Title: CELE_ZK84.1 (Flocculation protein FLO11) in Caenorhabditis elegans

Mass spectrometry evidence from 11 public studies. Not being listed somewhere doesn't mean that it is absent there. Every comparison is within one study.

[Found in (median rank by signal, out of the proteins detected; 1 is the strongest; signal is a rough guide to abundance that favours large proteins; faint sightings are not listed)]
- young adult	#1800 of 5200 (2 studies, 880 to 2700)
- whole organism	#2200 of 4500 (5 studies, 1100 to 2300)
- whole animal	#2100 of 4300 (1 study)
- whole body	#2500 of 5100 (3 studies, 2300 to 2700)

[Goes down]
- day 5 vs day 1 of adulthood, wild type [whole adult C. elegans worms]: 1.9x (n=4)